# Caenorhabditis elegans npp-19, Nucleoporin NUP35 [Q09601]

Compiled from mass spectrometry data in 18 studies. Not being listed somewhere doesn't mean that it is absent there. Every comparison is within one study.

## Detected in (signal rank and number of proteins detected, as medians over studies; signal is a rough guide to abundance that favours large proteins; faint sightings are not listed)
gonad	rank 1000 of 2500 (1 study)
L4 larva	rank 2000 of 6000 (1 study)
whole organism	rank 1800 of 4100 (6 studies, 1300 to 2500)
whole body	rank 2300 of 5200 (6 studies, 1800 to 2500)
whole animal	rank 2300 of 5000 (3 studies, 1700 to 2900)

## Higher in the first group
200 µg/mL silica nanoparticles vs water mock control — whole 4-day-old adult Caenorhabditis elegans EG1285 unc-47p::GFP GABAergic reporter worms — 1.6x (n=6)

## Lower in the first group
day 6 vs day 0, wild type — insoluble protein aggregates from Caenorhabditis elegans — 1.6x (n=3)

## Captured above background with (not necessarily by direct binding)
TurboID::NPP-14 pull-down vs TurboID::PIE-1 3'UTR control — TurboID proximity-labelling pull-downs from adult Caenorhabditis elegans — 41x (n=3)